## NIC1 Nicotinamidase 1 in Arabidopsis thaliana

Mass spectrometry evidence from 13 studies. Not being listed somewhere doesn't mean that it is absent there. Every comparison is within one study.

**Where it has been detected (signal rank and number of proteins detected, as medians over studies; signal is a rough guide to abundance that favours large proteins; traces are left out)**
  cultured cells  no. 1900 of 3100 (2 studies, 1800 to 1900)
  root  no. 2900 of 6600 (3 studies, 1900 to 3500)
  cell suspension culture  no. 2600 of 4800 (1 study)
  seedling  no. 2800 of 5600 (4 studies, 1700 to 4200)
  seed  no. 4300 of 7800 (1 study)

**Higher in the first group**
  150 mM NaCl for 2 days vs untreated, in Col-0 [seedlings of Arabidopsis thaliana Col-0]: quantified only in Col-0 salt (n=3)
  nitrogen starvation vs control with nitrogen [Arabidopsis thaliana Col-0 plants]: 1.6× (n=4)
  nitrogen starvation vs control with nitrogen, in atg5 knockout [Arabidopsis thaliana plants]: 1.9× (n=4)

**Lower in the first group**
  72 h white light vs 0 h (etiolated) [whole seedlings of Arabidopsis thaliana Col-0 grown 3 days in the dark]: 4.8× (n=3)
  96 h white light vs 0 h (etiolated) [whole seedlings of Arabidopsis thaliana Col-0 grown 3 days in the dark]: 4.5× (n=3)
  lon1-1 mutant vs wild type Col-0 [8-day-old dark-grown seedlings of Arabidopsis thaliana]: 1.5× (n=3)